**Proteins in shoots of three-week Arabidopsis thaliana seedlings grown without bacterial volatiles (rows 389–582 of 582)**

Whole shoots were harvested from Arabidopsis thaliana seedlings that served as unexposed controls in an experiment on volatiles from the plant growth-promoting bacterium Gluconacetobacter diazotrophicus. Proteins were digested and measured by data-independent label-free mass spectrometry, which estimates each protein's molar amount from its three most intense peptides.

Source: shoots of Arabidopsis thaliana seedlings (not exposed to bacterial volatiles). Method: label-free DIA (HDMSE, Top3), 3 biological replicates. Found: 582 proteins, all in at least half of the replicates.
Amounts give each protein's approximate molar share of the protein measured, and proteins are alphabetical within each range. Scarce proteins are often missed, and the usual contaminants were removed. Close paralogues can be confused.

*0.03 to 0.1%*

| gene | protein name |
| --- | --- |
| ACO3 | Aconitate hydratase 3, mitochondrial |
| ACX4 | Acyl-coenzyme A oxidase 4, peroxisomal |
| AILP1 | Aluminum induced protein with YGL and LRDR motifs |
| AKR2A | Ankyrin repeat domain-containing protein 2A |
| ALDH2C4 | Aldehyde dehydrogenase family 2 member C4 |
| ALDH5F1 | Succinate-semialdehyde dehydrogenase, mitochondrial |
| AMC4 | Metacaspase-4 |
| APE1 | Acclimation of photosynthesis to environment |
| APS1 | Glucose-1-phosphate adenylyltransferase small subunit, chloroplastic |
| APX1 | L-ascorbate peroxidase 1, cytosolic |
| At1g03680 | Thioredoxin M1, chloroplastic |
| At1g09640 | Probable elongation factor 1-gamma 1 |
| At1g15140 | F9L1.8 protein |
| At1g16080 | Nuclear protein |
| At1g54500 | At1g54500/F20D21_31 |
| At1g54780 | UPF0603 protein At1g54780, chloroplastic |
| At1g57720 | Probable elongation factor 1-gamma 2 |
| At1g62640 | Beta-ketoacyl-[acyl-carrier-protein] synthase III, chloroplastic |
| At1g66430 | Probable fructokinase-6, chloroplastic |
| At1g70730 | Probable phosphoglucomutase, cytoplasmic 2 |
| At1g78820 | EP1-like glycoprotein 1 |
| At1g80380 | p-loop containing nucleoside triphosphate hydrolases superfamily protein |
| At2g21530 | At2g21530 |
| At2g27680 | At2g27680/F15K20.22 |
| At2g42130 | Plastid-lipid associated protein PAP / fibrillin family protein |
| At2g42170 | Actin family protein |
| At2g43560 | Peptidylprolyl isomerase |
| At3g08740 | Elongation factor P (EF-P) family protein |
| At3g63540 | Thylakoid lumenal 19 kDa protein, chloroplastic |
| At4g15545 | Uncharacterized protein At4g15545 |
| At4g21580 | Oxidoreductase, zinc-binding dehydrogenase family protein |
| At4g28440 | Uncharacterized protein At4g28440 |
| At5g12110 | Elongation factor 1-beta 1 |
| At5g13450 | ATP synthase subunit O, mitochondrial |
| BCA4 | Beta carbonic anhydrase 4 |
| CHLM | Magnesium protoporphyrin IX methyltransferase, chloroplastic |
| CLPP6 | ATP-dependent Clp protease proteolytic subunit 6, chloroplastic |
| CLPR4 | ATP-dependent Clp protease proteolytic subunit-related protein 4, chloroplastic |
| CML13 | Probable calcium-binding protein CML13 |
| CSD1 | Superoxide dismutase [Cu-Zn] 1 |
| CXE12 | Probable carboxylesterase 12 |
| CYP19-2 | Peptidyl-prolyl cis-trans isomerase CYP19-2 |
| DAAT | D-amino-acid transaminase, chloroplastic |
| DEGP1 | Protease Do-like 1, chloroplastic |
| DHQS | 3-dehydroquinate synthase, chloroplastic |
| DXR | 1-deoxy-D-xylulose 5-phosphate reductoisomerase, chloroplastic |
| ELF5A-2 | Eukaryotic translation initiation factor 5A-2 |
| ENH1 | Rubredoxin family protein |
| FD2 | Ferredoxin-2, chloroplastic |
| FIP | AT5g02160 |
| FTSZ1 | Cell division protein FtsZ homolog 1, chloroplastic |
| FTSZ2-1 | Tubulin/FtsZ family protein |
| GAMMACA2 | Gamma carbonic anhydrase 2, mitochondrial |
| GAPA2 | Glyceraldehyde-3-phosphate dehydrogenase GAPA2, chloroplastic |
| GLN1-1 | Glutamine synthetase cytosolic isozyme 1-1 |
| GLN1-2 | Glutamine synthetase cytosolic isozyme 1-2 |
| GLY3 | Persulfide dioxygenase ETHE1 homolog, mitochondrial |
| GRF3 | 14-3-3-like protein GF14 psi |
| GRF7 | 14-3-3-like protein GF14 nu |
| GRXS12 | Monothiol glutaredoxin-S12, chloroplastic |
| GSTF8 | Glutathione S-transferase F8, chloroplastic |
| HEMB1 | Delta-aminolevulinic acid dehydratase 1, chloroplastic |
| HEMC | Porphobilinogen deaminase, chloroplastic |
| HSK | Homoserine kinase |
| HSP60-2 | Heat shock protein 60-2 |
| HSP70-9 | Heat shock 70 kDa protein 9, mitochondrial |
| IDH1 | Isocitrate dehydrogenase [NAD] regulatory subunit 1, mitochondrial |
| IIL1 | 3-isopropylmalate dehydratase large subunit, chloroplastic |
| IMDH1 | 3-isopropylmalate dehydrogenase 1, chloroplastic |
| IMDH2 | 3-isopropylmalate dehydrogenase 2, chloroplastic |
| IVD | Isovaleryl-CoA dehydrogenase, mitochondrial |
| LEA26 | At2g44060 |
| LHCA2 | Photosystem I chlorophyll a/b-binding protein 2, chloroplastic |
| MAH20.13 | Pyruvate kinase |
| MED24.18 | Thioredoxin family protein |
| MEE59 | AT4g37300/C7A10_60 |
| MPT3 | Mitochondrial phosphate carrier protein 3, mitochondrial |
| MSD1 | Superoxide dismutase [Mn] 1, mitochondrial |
| MSR4 | Peptide methionine sulfoxide reductase A4, chloroplastic |
| ndhK | NAD(P)H-quinone oxidoreductase subunit K, chloroplastic |
| NDPK3 | Nucleoside diphosphate kinase III, chloroplastic/mitochondrial |
| NIT2 | Nitrilase 2 |
| PAB2 | Polyadenylate-binding protein 2 |
| PAB8 | Polyadenylate-binding protein 8 |
| PAE2 | Proteasome subunit alpha type-5-B |
| PGD1 | 6-phosphogluconate dehydrogenase, decarboxylating 1, chloroplastic |
| PIP2-1 | Aquaporin PIP2-1 |
| PME3 | Pectinesterase/pectinesterase inhibitor 3 |
| PNSL5 | Photosynthetic NDH subunit of lumenal location 5, chloroplastic |
| POP2 | Gamma-aminobutyrate transaminase POP2, mitochondrial |
| PORB | Protochlorophyllide reductase B, chloroplastic |
| PPOX1 | Protoporphyrinogen oxidase 1, chloroplastic |
| PSAF | Photosystem I reaction center subunit III, chloroplastic |
| PUR5 | Phosphoribosylformylglycinamidine cyclo-ligase, chloroplastic |
| RABB1C | Ras-related protein RABB1c |
| RABG3F | Ras-related protein RABG3f |
| RACK1B | Small ribosomal subunit protein RACK1y |
| RGP2 | UDP-arabinopyranose mutase 2 |
| RPL12A | Large ribosomal subunit protein uL11z |
| SDH5 | Succinate dehydrogenase subunit 5, mitochondrial |
| SHM4 | Serine hydroxymethyltransferase 4 |
| SPDSYN1 | Spermidine synthase 1 |
| SPDSYN2 | Spermidine synthase 2 |
| SS1 | Starch synthase 1, chloroplastic/amyloplastic |
| TIF3F1 | Eukaryotic translation initiation factor 3 subunit F |
| UP3 | Stress-response A/B barrel domain-containing protein UP3 |
| UPP | Uracil phosphoribosyltransferase, chloroplastic |

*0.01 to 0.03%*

| gene | protein |
| --- | --- |
| A1 | Elongation factor 1-alpha 1 |
| accD | Acetyl-coenzyme A carboxylase carboxyl transferase subunit beta, chloroplastic |
| ACO1 | Aconitate hydratase 1 |
| ACT11 | Actin-11 |
| ACT4 | Actin-4 |
| ADF3 | Actin depolymerizing factor 3 |
| ADG2 | Glucose-1-phosphate adenylyltransferase large subunit 1, chloroplastic |
| ALDH10A8 | Aminoaldehyde dehydrogenase ALDH10A8, chloroplastic |
| AOC4 | Allene oxide cyclase 4, chloroplastic |
| At1g23190 | Probable phosphoglucomutase, cytoplasmic 1 |
| At1g67280 | Probable lactoylglutathione lyase, chloroplastic |
| At2g18110 | Elongation factor 1-delta 2 |
| At2g20360 | NADH dehydrogenase [ubiquinone] 1 alpha subcomplex subunit 9, mitochondrial |
| At2g31390 | Probable fructokinase-1 |
| At3g15690 | Putative acetyl-CoA carboxylase biotin-containing subunit |
| At3g16530 | Lectin-like protein At3g16530 |
| ATS1 | Glycerol-3-phosphate acyltransferase, chloroplastic |
| BPA1 | Binding partner of ACD11 1 |
| CAC2 | Biotin carboxylase, chloroplastic |
| CPN60B3 | Chaperonin 60 subunit beta 3, chloroplastic |
| CPX1 | Coproporphyrinogen-III oxidase 1, chloroplastic |
| CXE5 | Probable carboxylesterase 5 |
| CYSD1 | Bifunctional L-3-cyanoalanine synthase/cysteine synthase D1 |
| CYSD2 | Bifunctional L-3-cyanoalanine synthase/cysteine synthase D2 |
| EIF4A-2 | RNA helicase |
| FDH | Formate dehydrogenase, mitochondrial |
| FUM1 | Fumarate hydratase 1, mitochondrial |
| GAPC2 | Glyceraldehyde-3-phosphate dehydrogenase C2 |
| GATA | Glutamyl-tRNA(Gln) amidotransferase subunit A, chloroplastic/mitochondrial |
| GLU1 | Ferredoxin-dependent glutamate synthase 1, chloroplastic/mitochondrial |
| GSTF2 | Glutathione S-transferase F2 |
| GSTU20 | Glutathione S-transferase U20 |
| HISN4 | Imidazole glycerol phosphate synthase hisHF, chloroplastic |
| HSC70-1 | Heat shock cognate protein 70-1 |
| HSP70-10 | Heat shock 70 kDa protein 10, mitochondrial |
| HSP70-3 | Heat shock 70 kDa protein 3 |
| HSP70-5 | Heat shock 70 kDa protein 5 |
| HSP90-5 | Heat shock protein 90-5, chloroplastic |
| ISPF | 2-C-methyl-D-erythritol 2,4-cyclodiphosphate synthase, chloroplastic |
| LOX2 | Lipoxygenase 2, chloroplastic |
| LYSA1 | Diaminopimelate decarboxylase 1, chloroplastic |
| METK3 | S-adenosylmethionine synthase 3 |
| MS1 | 5-methyltetrahydropteroyltriglutamate--homocysteine methyltransferase 1 |
| MTHFR2 | Methylenetetrahydrofolate reductase (NADH) 2 |
| ndhM | NAD(P)H-quinone oxidoreductase subunit M, chloroplastic |
| NLP3 | Omega-amidase, chloroplastic |
| NSP1 | Thiohydroximate-O-sulfate sulfur/sulfate-lyase (nitrile-forming) NSP1 |
| PDIL1-2 | Protein disulfide isomerase-like 1-2 |
| PER33 | Peroxidase 33 |
| PGRL1A | PGR5-like protein 1A, chloroplastic |
| PKP1 | Plastidial pyruvate kinase 1, chloroplastic |
| POR | NADPH-protochlorophyllide oxidoreductase |
| psaA | Photosystem I P700 chlorophyll a apoprotein A1 |
| PSAT1 | Phosphoserine aminotransferase 1, chloroplastic |
| psbB | Photosystem II CP47 reaction center protein |
| PSBQ2 | Oxygen-evolving enhancer protein 3-2, chloroplastic |
| RACK1A | Small ribosomal subunit protein RACK1z |
| RAN1 | GTP-binding nuclear protein Ran-1 |
| RPS27D | Small ribosomal subunit protein eS27w |
| SAM1 | S-adenosylmethionine synthase 1 |
| SAM2 | S-adenosylmethionine synthase 2 |
| SAR1A | Small COPII coat GTPase SAR1A |
| TUBB1 | Tubulin beta-1 chain |
| VDAC2 | Mitochondrial outer membrane protein porin 2 |
| XTH7 | Probable xyloglucan endotransglucosylase/hydrolase protein 7 |

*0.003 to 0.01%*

| symbol | name |
| --- | --- |
| AAE3 | Oxalate--CoA ligase |
| ACT5 | Putative actin-5 |
| At1g78860 | EP1-like glycoprotein 4 |
| CPEFG | Elongation factor G, chloroplastic |
| EIF4A1 | Eukaryotic translation initiation factor 4A1 |
| FTSH1 | ATP-dependent zinc metalloprotease FTSH 1, chloroplastic |
| FTSH5 | ATP-dependent zinc metalloprotease FTSH 5, chloroplastic |
| FUM2 | FUMARASE 2 |
| GDH2 | Glutamate dehydrogenase 2 |
| GLX1 | Lactoylglutathione lyase GLX1 |
| HOG1 | Adenosylhomocysteinase |
| HSP70-18 | Heat shock 70 kDa protein 18 |
| HSP90-2 | Heat shock protein 90-2 |
| LFNR1 | Ferredoxin--NADP reductase, leaf isozyme 1, chloroplastic |
| LOS1 | Elongation factor 2 |
| MS2 | 5-methyltetrahydropteroyltriglutamate--homocysteine methyltransferase 2 |
| NIT3 | Nitrilase 3 |
| PKP2 | Plastidial pyruvate kinase 2 |
| psaB | Photosystem I P700 chlorophyll a apoprotein A2 |
| TUBA1 | Tubulin alpha-1 chain |

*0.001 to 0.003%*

| gene | name |
| --- | --- |
| At4g27270 | Quinone reductase family protein |
| SAHH2 | Adenosylhomocysteinase 2 |